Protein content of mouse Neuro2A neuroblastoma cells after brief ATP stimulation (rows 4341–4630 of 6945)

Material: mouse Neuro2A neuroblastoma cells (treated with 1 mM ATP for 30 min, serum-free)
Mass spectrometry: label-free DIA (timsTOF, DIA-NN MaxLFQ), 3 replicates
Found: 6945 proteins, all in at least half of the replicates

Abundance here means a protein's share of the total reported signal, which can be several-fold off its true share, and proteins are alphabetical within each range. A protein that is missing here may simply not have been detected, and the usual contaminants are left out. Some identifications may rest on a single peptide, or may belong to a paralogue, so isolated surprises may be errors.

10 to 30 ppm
Abr [Q5SSL4]; Acot2 [Q9QYR9]; Acox1 [Q9R0H0]; Adgrl2 [Q8JZZ7]; Agap3 [Q8VHH5]; Aida [Q8C4Q6]; Akt2 [Q60823]; Ankrd46 [Q8BTZ5]; Anks1a [P59672]; Ap4e1 [Q80V94].
Ap4m1 [Q9JKC7]; Ap4s1 [Q9WVL1]; Apex2 [Q68G58]; Aplp2 [Q06335]; Apobec3 [Q99J72]; Arhgap5 [P97393]; Arhgef40 [Q3UPH7]; Armt1 [A6H630]; Asb3 [Q9WV72]; Atg16l1 [Q8C0J2].
Atg2b [Q80XK6]; Atg9a [Q68FE2]; Atp2b4 [Q6Q477]; Atp6v0a2 [P15920]; Atp6v1f [Q9D1K2]; B3gat3 [P58158]; Birc5 [O70201]; Blm [O88700]; Bub1b [Q9Z1S0]; Camk4 [P08414].
Camsap1 [A2AHC3]; Capn5 [O08688]; Capns1 [O88456]; Casp7 [P97864]; Cbll1 [Q9JIY2]; Cc2d1a [Q8K1A6]; Ccdc117 [Q6PB51]; Ccdc127 [Q3TC33]; Ccnh [Q61458]; Cdca5 [Q9CPY3].
Cdk5rap2 [Q8K389]; Cdkal1 [Q91WE6]; Cep76 [Q0VEJ0]; Cetn2 [Q9R1K9]; Chka [O54804]; Chn1 [Q91V57]; Chtf18 [Q8BIW9]; Cnnm4 [Q69ZF7]; Crtc2 [Q3U182]; Csnk1e [Q9JMK2].
Csnk1g1 [Q8BTH8]; Ctdp1 [Q7TSG2]; Cxadr [P97792]; Cxxc1 [Q9CWW7]; Dcaf15 [Q6PFH3]; Dclk2 [Q6PGN3]; Ddx55 [Q6ZPL9]; Dhps [Q3TXU5]; Diaph3 [Q9Z207]; Dido1 [Q8C9B9].
Dis3l [Q8C0S1]; Disp2 [Q8CIP5]; Dlgap5 [Q8K4R9]; Dmac1 [Q9CQ00]; Dnajb4 [Q9D832]; Dvl2 [Q60838]; Eapp [Q5BU09]; Echdc2 [Q3TLP5]; Ehbp1 [Q69ZW3]; Elf2 [Q9JHC9].
Elovl4 [Q9EQC4]; Epb41l5 [Q8BGS1]; Exoc6 [Q8R313]; Fbxo3 [Q9DC63]; Fbxo38 [Q8BMI0]; Flvcr1 [B2RXV4]; Gab2 [Q9Z1S8]; Gabarap [Q9DCD6]; Galnt1 [O08912]; Gatc [Q8CBY0].
Gcc2 [Q8CHG3]; Gcdh [Q60759]; Glt8d1 [Q6NSU3]; Gramd1a [Q8VEF1]; Grip1 [Q925T6]; Gtpbp10 [Q8K013]; Gtpbp8 [Q9CY28]; Hace1 [Q3U0D9]; Haus3 [Q8QZX2]; Haus5 [Q9D786].
Haus8 [Q99L00]; Hddc2 [Q3SXD3]; Helb [Q6NVF4]; Hpca [P84075]; Hsd17b7 [O88736]; Hspb11; Htatsf1 [Q8BGC0]; Ice1 [E9Q286]; Igf2bp3 [Q9CPN8]; Ikbkb [O88351].
Inpp5b [Q8K337]; Itpk1 [Q8BYN3]; Kansl2 [Q8BQR4]; Kdm5a [Q3UXZ9]; Kif18b [Q6PFD6]; Klhdc2 [Q4G5Y1]; Kmt2b [O08550]; Knop1 [Q9Z2Q2]; Lefty2 [P57785]; Lipa [Q9Z0M5].
Llgl1 [Q80Y17]; Lmbrd1 [Q8K0B2]; Lmtk2 [Q3TYD6]; Lrrc41 [Q8K1C9]; Lrrcc1 [Q69ZB0]; Lyrm4 [Q8K215]; Lztfl1 [Q9JHQ5]; Lzts2 [Q91YU6]; Maco1 [Q7TQE6]; Map3k4 [O08648].
Map3k7 [Q62073]; Mapkapk2 [P49138]; Marchf6 [Q6ZQ89]; Mark2 [Q05512]; Mars2 [Q499X9]; Mbd2 [Q9Z2E1]; Mcm10 [Q0VBD2]; Med14 [A2ABV5]; Med17 [Q8VCD5]; Med8 [Q9D7W5].
Mettl3 [Q8C3P7]; Micu2 [Q8CD10]; Miga2 [Q8BK03]; Mink1 [Q9JM52]; Mlh1 [Q9JK91]; Mmab [Q9D273]; Mob2 [Q8VI63]; Mrtfb [P59759]; Mtfr2 [Q8VED8]; Nab2 [Q61127].
Nacc1 [Q7TSZ8]; Naf1 [Q3UMQ8]; Nars2 [Q8BGV0]; Necap2 [Q9D1J1]; Neurl4 [Q5NCX5]; Nkrf [Q8BY02]; Nme7 [Q9QXL8]; Nr2c2ap [Q3TV70]; Nrn1 [Q8CFV4]; Nxt1 [Q9QZV9].
Parp2 [O88554]; Pars2 [Q8CFI5]; Pdrg1 [P59048]; Pex1 [Q5BL07]; Pex12 [Q8VC48]; Pfdn1 [Q9CWM4]; Phf10 [Q9D8M7]; Phf21a [Q6ZPK0]; Pkp1 [P97350]; Pkp4 [Q68FH0].
Pla2g15 [Q8VEB4]; Plgrkt [Q9D3P8]; Plscr3 [Q9JIZ9]; Pola2 [P33611]; Pole2 [O54956]; Polr2i [P60898]; Polr3b [P59470]; Pomt2 [Q8BGQ4]; Ppcs [Q8VDG5]; Ppm1f [Q8CGA0].
Ppp6r2 [Q8R3Q2]; Ppt1 [O88531]; Pter [Q60866]; Ptp4a1 [Q63739]; Pwwp3a [Q6DID5]; Rabgef1 [Q9JM13]; Rad51ap1 [Q8C551]; Ralbp1 [Q62172]; Rap2c [Q8BU31]; Rcan3 [Q9JKK0].
Rdh13 [Q8CEE7]; Reep2 [Q8VCD6]; Repin1 [Q5U4E2]; Rere [Q80TZ9]; Rfk [Q8CFV9]; Rfx1 [P48377]; Rfx3 [P48381]; Rint1 [Q8BZ36]; Riok2 [Q9CQS5]; Rnf126 [Q91YL2].
Rnf41 [Q8BH75]; Rp1 [P56716]; Rps6ka6 [Q7TPS0]; Rtl1 [Q7M732]; S100a10 [P08207]; S100a13 [P97352]; S100a6 [P14069]; Sapcd2 [Q9D818]; Scaf8 [Q6DID3]; Scamp5 [Q9JKD3].
Sco1 [Q5SUC9]; Sec14l1 [A8Y5H7]; Selenok [Q9JLJ1]; Serf2 [P84102]; Sesn2 [P58043]; Setdb1 [O88974]; Sgo2; Sigmar1 [O55242]; Sil1 [Q9EPK6]; Sipa1l1 [Q8C0T5].
Slain2 [Q8CI08]; Slc1a3 [P56564]; Slc20a1 [Q61609]; Slc27a3 [O88561]; Slc30a6 [Q8BJM5]; Slc35c1 [Q8BLX4]; Slc9a3r2; Slco3a1 [Q8R3L5]; Smarcal1 [Q8BJL0]; Smg8 [Q8VE18].
Smim12 [Q78RX3]; Smyd3 [Q9CWR2]; Snap29 [Q9ERB0]; Sncb [Q91ZZ3]; Sncg [Q9Z0F7]; Snx11 [Q91WL6]; Spen [Q62504]; Srgap2 [Q91Z67]; St7 [Q99M96]; Stambp [Q9CQ26].
Stard7 [Q8R1R3]; Stau2 [Q8CJ67]; Stxbp5 [Q8K400]; Suds3 [Q8BR65]; Sv2a [Q9JIS5]; Swap70 [Q6A028]; Syne3 [Q4FZC9]; Tada1 [Q99LM9]; Taf1 [Q80UV9]; Taf1c [Q6PDZ2].
Taf1d [Q9D4V4]; Tanc2 [A2A690]; Taok3 [Q8BYC6]; Tap1 [P21958]; Tap2 [P36371]; Tax1bp3 [Q9DBG9]; Tbc1d22a [Q8R5A6]; Tbcel [Q8C5W3]; Tbp [P29037]; Tdg [P56581].
Tjp2 [Q9Z0U1]; Tmem177 [Q8BPE4]; Tmem192 [Q9CXT7]; Top3b [Q9Z321]; Tor1aip2; Tprg1l [Q9DBS2]; Trim24 [Q64127]; Trim27 [Q62158]; Trim32 [Q8CH72]; Trim56 [Q80VI1].
Tst [P52196]; Ttc21b [Q0HA38]; Tysnd1 [Q9DBA6]; Ubac1 [Q8VDI7]; Ube2j2 [Q6P073]; Ube2q1 [Q7TSS2]; Ubl5 [Q9EPV8]; Uckl1 [Q91YL3]; Unc5b [Q8K1S3]; Unc5c [O08747].
Usp28 [Q5I043]; Vamp8 [O70404]; Vars2 [Q3U2A8]; Vav2 [Q60992]; Vcpip1 [Q8CDG3]; Vps18 [Q8R307]; Vti1a [O89116]; Wdr54 [Q9R0D8]; Wdr59 [Q8C0M0]; Xpr1.
Yeats4 [Q9CR11]; Zc2hc1a [Q8BJH1]; Zdhhc13 [Q9CWU2]; Zdhhc17 [Q80TN5]; Zdhhc5 [Q8VDZ4]; Zfyve16 [Q80U44]; Zmat2 [Q9CPW7]; Znf787 [Q8BIF9]; Znf800 [Q0VEE6]; Znf830 [Q8R1N0].